GGT5 (gamma-glutamyltransferase 5), Sus scrofa [ENSSSCP00000010728]

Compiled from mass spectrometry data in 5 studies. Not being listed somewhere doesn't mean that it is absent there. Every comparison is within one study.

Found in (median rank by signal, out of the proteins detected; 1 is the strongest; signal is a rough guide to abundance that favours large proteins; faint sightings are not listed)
* airway leukocytes; rank 1700 of 2400 (1 study)
* lung; rank 3400 of 6100 (1 study)
* longissimus dorsi muscle; rank 3200 of 5100 (1 study)
* right atrium; rank 3300 of 5200 (1 study)
* pancreas; rank 4000 of 6900 (1 study)
* right ventricle; rank 3500 of 5000 (1 study)
* left atrium; rank 3600 of 5200 (1 study)